**Proteins of the dorsal hippocampal CA1 region in unstressed adult mice (1 to 193 of 3680)**

The CA1 field of the dorsal hippocampus was microdissected from adult C57BL/6J mice, with both hemispheres pooled per animal. These mice were unstressed controls: they were single-housed for a day and left undisturbed in their home cage instead of receiving a brief cold-water swim. Proteins were measured by label-free data-independent mass spectrometry.

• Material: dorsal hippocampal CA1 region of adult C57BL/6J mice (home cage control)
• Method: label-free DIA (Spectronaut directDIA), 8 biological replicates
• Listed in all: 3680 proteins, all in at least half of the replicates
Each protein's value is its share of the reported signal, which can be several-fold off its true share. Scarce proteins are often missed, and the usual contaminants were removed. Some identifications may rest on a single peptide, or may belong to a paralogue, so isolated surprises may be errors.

| gene | name | amount (%) |
| --- | --- | --- |
| Plp1 | Myelin proteolipid protein | 2 |
| Mbp | Myelin basic protein | 1.7 |
| Pkm | Pyruvate kinase PKM | 1.7 |
| Atp5f1a | ATP synthase F(1) complex subunit alpha, mitochondrial | 1.5 |
| H4c1 | Histone H4 | 1.4 |
| Gapdh | Glyceraldehyde-3-phosphate dehydrogenase | 1.4 |
| Dpysl2 | Dihydropyrimidinase-related protein 2 | 1.3 |
| Camk2a | Calcium/calmodulin-dependent protein kinase type II subunit alpha | 1.2 |
| Ywhaz | 14-3-3 protein zeta/delta | 1 |
| Mdh2 | Malate dehydrogenase, mitochondrial | 1 |
| Atp1b1 | Sodium/potassium-transporting ATPase subunit beta-1 | 0.99 |
| Ckb | Creatine kinase B-type | 0.95 |
| Aldoa | Fructose-bisphosphate aldolase A | 0.89 |
| Mdh1 | Malate dehydrogenase, cytoplasmic | 0.87 |
| Slc25a4 | ADP/ATP translocase 1 | 0.8 |
| Thy1 | Thy-1 membrane glycoprotein | 0.77 |
| Atp5f1b | ATP synthase F(1) complex catalytic subunit beta, mitochondrial | 0.77 |
| Slc1a2 | Excitatory amino acid transporter 2 | 0.74 |
| Gnao1 | Guanine nucleotide-binding protein G(o) subunit alpha | 0.67 |
| Hspa8 | Heat shock cognate 71 kDa protein | 0.66 |
| Cnp | 2',3'-cyclic-nucleotide 3'-phosphodiesterase | 0.65 |
| Atp1a3 | Sodium/potassium-transporting ATPase subunit alpha-3 | 0.64 |
| Hba | Hemoglobin subunit alpha | 0.59 |
| Eno2 | Gamma-enolase | 0.56 |
| Cltc | Clathrin heavy chain 1 | 0.56 |
| Tpi1 | Triosephosphate isomerase | 0.53 |
| Gpm6a | Neuronal membrane glycoprotein M6-a | 0.52 |
| Nsf | Vesicle-fusing ATPase | 0.52 |
| Tubb4b | Tubulin beta-4B chain | 0.51 |
| Got1 | Aspartate aminotransferase, cytoplasmic | 0.47 |
| Tubb5 | Tubulin beta-5 chain | 0.46 |
| Eno1 | Alpha-enolase | 0.46 |
| Slc25a5 | ADP/ATP translocase 2 | 0.44 |
| Gnb1 | Guanine nucleotide-binding protein G(I)/G(S)/G(T) subunit beta-1 | 0.43 |
| Mtco2 | Cytochrome c oxidase subunit 2 | 0.39 |
| Vdac1 | Non-selective voltage-gated ion channel VDAC1 | 0.38 |
| Aco2 | Aconitate hydratase, mitochondrial | 0.38 |
| Cox4i1 | Cytochrome c oxidase subunit 4 isoform 1, mitochondrial | 0.38 |
| Tubb4a | Tubulin beta-4A chain | 0.37 |
| Syp | Synaptophysin | 0.36 |
| Rab3a | Ras-related protein Rab-3A | 0.36 |
| Pdha1 | Pyruvate dehydrogenase E1 component subunit alpha, somatic form, mitochondrial | 0.36 |
| Hsp90ab1 | Heat shock protein HSP 90-beta | 0.35 |
| Got2 | Aspartate aminotransferase, mitochondrial | 0.35 |
| Pebp1 | Phosphatidylethanolamine-binding protein 1 | 0.35 |
| Stxbp1 | Syntaxin-binding protein 1 | 0.34 |
| Ckmt1 | Creatine kinase U-type, mitochondrial | 0.34 |
| Cs | Citrate synthase, mitochondrial | 0.33 |
| Pgam1 | Phosphoglycerate mutase 1 | 0.33 |
| Syn1 | Synapsin-1 | 0.32 |
| Syn2 | Synapsin-2 | 0.32 |
| Tubb2a | Tubulin beta-2A chain | 0.31 |
| Ppp3ca | Protein phosphatase 3 catalytic subunit alpha | 0.3 |
| Ldha | L-lactate dehydrogenase A chain | 0.29 |
| Atp5po | ATP synthase peripheral stalk subunit OSCP, mitochondrial | 0.29 |
| Atp1a2 | Sodium/potassium-transporting ATPase subunit alpha-2 | 0.29 |
| Atp1a1 | Sodium/potassium-transporting ATPase subunit alpha-1 | 0.29 |
| Aldoc | Fructose-bisphosphate aldolase C | 0.29 |
| Glul | Glutamine synthetase | 0.28 |
| Ywhae | 14-3-3 protein epsilon | 0.27 |
| Uchl1 | Ubiquitin carboxyl-terminal hydrolase isozyme L1 | 0.27 |
| Ldhb | L-lactate dehydrogenase B chain | 0.27 |
| Slc25a3 | Solute carrier family 25 member 3 | 0.27 |
| Atp6v1a | V-type proton ATPase catalytic subunit A | 0.26 |
| Idh3a | Isocitrate dehydrogenase [NAD] subunit alpha, mitochondrial | 0.26 |
| Prdx5 | Peroxiredoxin-5, mitochondrial | 0.26 |
| Gnb2 | Guanine nucleotide-binding protein G(I)/G(S)/G(T) subunit beta-2 | 0.26 |
| Ggt7 | Glutathione hydrolase 7 | 0.24 |
| Ina | Alpha-internexin | 0.24 |
| Ppia | Peptidyl-prolyl cis-trans isomerase A | 0.24 |
| Tubb1 | Tubulin beta-1 chain | 0.23 |
| Pgk1 | Phosphoglycerate kinase 1 | 0.23 |
| Hk1 | Hexokinase-1 | 0.23 |
| Slc1a3 | Excitatory amino acid transporter 1 | 0.22 |
| Atp2b1 | Plasma membrane calcium-transporting ATPase 1 | 0.22 |
| Atp6v1b2 | V-type proton ATPase subunit B, brain isoform | 0.21 |
| Pfn1 | Profilin-1 | 0.21 |
| Sptan1 | Spectrin alpha chain, non-erythrocytic 1 | 0.21 |
| Tubb3 | Tubulin beta-3 chain | 0.2 |
| Nefl | Neurofilament light polypeptide | 0.2 |
| Gfap | Glial fibrillary acidic protein | 0.2 |
| Nefm | Neurofilament medium polypeptide | 0.19 |
| Nutf2 | Nuclear transport factor 2 | 0.19 |
| Hnrnpa2b1 | Heterogeneous nuclear ribonucleoproteins A2/B1 | 0.19 |
| Prdx6 | Peroxiredoxin-6 | 0.19 |
| Tubb6 | Tubulin beta-6 chain | 0.19 |
| Dlat | Dihydrolipoyllysine-residue acetyltransferase component of pyruvate dehydrogenase complex, mitochondrial | 0.19 |
| Uqcrc1 | Cytochrome b-c1 complex subunit 1, mitochondrial | 0.19 |
| Gpi | Glucose-6-phosphate isomerase | 0.19 |
| Cycs | Cytochrome c, somatic | 0.19 |
| Crmp1 | Dihydropyrimidinase-related protein 1 | 0.19 |
| Syngr3 | Synaptogyrin-3 | 0.19 |
| Dnm1 | Dynamin-1 | 0.18 |
| Atp6v0a1 | V-type proton ATPase 116 kDa subunit a 1 | 0.18 |
| Ndufa4 | Cytochrome c oxidase subunit NDUFA4 | 0.18 |
| Pdhb | Pyruvate dehydrogenase E1 component subunit beta, mitochondrial | 0.18 |
| Vdac2 | Non-selective voltage-gated ion channel VDAC2 | 0.18 |
| Mog | Myelin-oligodendrocyte glycoprotein | 0.17 |
| Kiaa1671 | Uncharacterized protein KIAA1671 | 0.17 |
| Cntn1 | Contactin-1 | 0.17 |
| Hbb-b1 | Hemoglobin subunit beta-1 | 0.17 |
| Sptbn1 | Spectrin beta chain, non-erythrocytic 1 | 0.17 |
| Mif | Macrophage migration inhibitory factor | 0.17 |
| Tppp | Tubulin polymerization-promoting protein | 0.17 |
| Atp6v1e1 | V-type proton ATPase subunit E 1 | 0.17 |
| Stx1b | Syntaxin-1B | 0.17 |
| Vsnl1 | Visinin-like protein 1 | 0.16 |
| Hsp90aa1 | Heat shock protein HSP 90-alpha | 0.16 |
| Sucla2 | Succinate--CoA ligase [ADP-forming] subunit beta, mitochondrial | 0.16 |
| Ncam1 | Neural cell adhesion molecule 1 | 0.16 |
| Prdx2 | Peroxiredoxin-2 | 0.15 |
| Ncdn | Neurochondrin | 0.15 |
| Atp6v0d1 | V-type proton ATPase subunit d 1 | 0.15 |
| Ppp3r1 | Calcineurin subunit B type 1 | 0.15 |
| Glud1 | Glutamate dehydrogenase 1, mitochondrial | 0.15 |
| Ywhag | 14-3-3 protein gamma | 0.15 |
| Uba1 | Ubiquitin-like modifier-activating enzyme 1 | 0.15 |
| Atp5f1c | ATP synthase F(1) complex subunit gamma, mitochondrial | 0.15 |
| Cyc1 | Cytochrome c1, heme protein, mitochondrial | 0.15 |
| Camk2b | Calcium/calmodulin-dependent protein kinase type II subunit beta | 0.15 |
| Mag | Myelin-associated glycoprotein | 0.14 |
| Ywhaq | 14-3-3 protein theta | 0.14 |
| Gdi1 | Rab GDP dissociation inhibitor alpha | 0.14 |
| Slc25a12 | Electrogenic aspartate/glutamate antiporter SLC25A12, mitochondrial | 0.14 |
| Bcan | Brevican core protein | 0.14 |
| Map1a | Microtubule-associated protein 1A | 0.14 |
| Sod1 | Superoxide dismutase [Cu-Zn] | 0.14 |
| Basp1 | Brain acid soluble protein 1 | 0.14 |
| Dld | Dihydrolipoyl dehydrogenase, mitochondrial | 0.14 |
| Sirt2 | NAD-dependent protein deacetylase sirtuin-2 | 0.14 |
| Map2 | Microtubule-associated protein 2 | 0.14 |
| Prdx1 | Peroxiredoxin-1 | 0.14 |
| Arpc1a | Actin-related protein 2/3 complex subunit 1A | 0.14 |
| Pde1a | Dual specificity calcium/calmodulin-dependent 3',5'-cyclic nucleotide phosphodiesterase 1A | 0.14 |
| Hnrnpk | Heterogeneous nuclear ribonucleoprotein K | 0.13 |
| Lsamp | Limbic system-associated membrane protein | 0.13 |
| Gstm1 | Glutathione S-transferase Mu 1 | 0.13 |
| Atp5me | ATP synthase F(0) complex subunit e, mitochondrial | 0.13 |
| Ndufs1 | NADH-ubiquinone oxidoreductase 75 kDa subunit, mitochondrial | 0.13 |
| Gstp1 | Glutathione S-transferase P 1 | 0.13 |
| Arpc3 | Actin-related protein 2/3 complex subunit 3 | 0.13 |
| Vcp | Transitional endoplasmic reticulum ATPase | 0.13 |
| Pacsin1 | Protein kinase C and casein kinase substrate in neurons protein 1 | 0.13 |
| Sncb | Beta-synuclein | 0.13 |
| Syt1 | Synaptotagmin-1 | 0.13 |
| Capzb | F-actin-capping protein subunit beta | 0.13 |
| Hspa9 | Stress-70 protein, mitochondrial | 0.12 |
| Mapt | Microtubule-associated protein tau | 0.12 |
| Abat | 4-aminobutyrate aminotransferase, mitochondrial | 0.12 |
| Snap25 | Synaptosomal-associated protein 25 | 0.12 |
| Prkcg | Protein kinase C gamma type | 0.12 |
| Atp5mf | ATP synthase F(0) complex subunit f, mitochondrial | 0.12 |
| Crym | Ketimine reductase mu-crystallin | 0.12 |
| Cox5b | Cytochrome c oxidase subunit 5B, mitochondrial | 0.12 |
| H1-4 | Histone H1.4 | 0.12 |
| Omg | Oligodendrocyte-myelin glycoprotein | 0.12 |
| Hspd1 | 60 kDa heat shock protein, mitochondrial | 0.12 |
| Wdr1 | WD repeat-containing protein 1 | 0.12 |
| Aldh5a1 | Succinate-semialdehyde dehydrogenase, mitochondrial | 0.12 |
| Alb | Albumin | 0.12 |
| Napg | Gamma-soluble NSF attachment protein | 0.11 |
| Rps2 | Small ribosomal subunit protein uS5 | 0.11 |
| Ywhab | 14-3-3 protein beta/alpha | 0.11 |
| Nptn | Neuroplastin | 0.11 |
| Camk2d | Calcium/calmodulin-dependent protein kinase type II subunit delta | 0.11 |
| Slc3a2 | Amino acid transporter heavy chain SLC3A2 | 0.11 |
| Ap2b1 | AP-2 complex subunit beta | 0.11 |
| Atp5pd | ATP synthase peripheral stalk subunit d, mitochondrial | 0.11 |
| Sv2a | Synaptic vesicle glycoprotein 2A | 0.11 |
| Cd81 | CD81 antigen | 0.11 |
| Amph | Amphiphysin | 0.11 |
| Ywhah | 14-3-3 protein eta | 0.11 |
| Actr3 | Actin-related protein 3 | 0.11 |
| Cfl1 | Cofilin-1 | 0.11 |
| Atp5mg | ATP synthase F(0) complex subunit g, mitochondrial | 0.11 |
| Syngr1 | Synaptogyrin-1 | 0.11 |
| Cox6b1 | Cytochrome c oxidase subunit 6B1 | 0.11 |
| Ube2n | Ubiquitin-conjugating enzyme E2 N | 0.11 |
| Acat1 | Acetyl-CoA acetyltransferase, mitochondrial | 0.11 |
| Ap2a1 | AP-2 complex subunit alpha-1 | 0.11 |
| Ak1 | Adenylate kinase isoenzyme 1 | 0.11 |
| Tkt | Transketolase | 0.11 |
| Ca2 | Carbonic anhydrase 2 | 0.1 |
| Sdha | Succinate dehydrogenase [ubiquinone] flavoprotein subunit, mitochondrial | 0.1 |
| Septin5 | Septin-5 | 0.1 |
| Hspe1 | 10 kDa heat shock protein, mitochondrial | 0.1 |
| Capza2 | F-actin-capping protein subunit alpha-2 | 0.1 |
| Septin7 | Septin-7 | 0.1 |
| Dlst | Dihydrolipoyllysine-residue succinyltransferase component of 2-oxoglutarate dehydrogenase complex, mitochondrial | 0.1 |
| Uqcrc2 | Cytochrome b-c1 complex subunit 2, mitochondrial | 0.1 |
| Ap2m1 | AP-2 complex subunit mu | 0.1 |
| Cox6c | Cytochrome c oxidase subunit 6C | 0.1 |
| Fscn1 | Fascin | 0.097 |

Myelin proteolipid protein and myelin basic protein lead the list, reflecting the myelinated fibre layers dissected along with CA1. Neuronal proteins such as CaMKII alpha, the alpha-3 Na+/K+-ATPase and synaptophysin sit alongside the glycolytic and mitochondrial enzymes that dominate brain tissue. Hemoglobin alpha comes from blood left in the tissue.